NP_001231661.1, carbonyl reductase in Sus scrofa

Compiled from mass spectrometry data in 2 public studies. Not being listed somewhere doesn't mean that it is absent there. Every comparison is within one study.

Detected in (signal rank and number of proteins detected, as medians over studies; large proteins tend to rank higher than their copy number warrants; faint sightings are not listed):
  skeletal muscle — no. 1300 of 2100 (1 study)
  muscle satellite cells — no. 1500 of 2700 (1 study)

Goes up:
  differentiated vs proliferating, DMD [satellite cells isolated from skeletal muscle of 3-day-old pigs and expanded in culture]: 1.7× (n=4)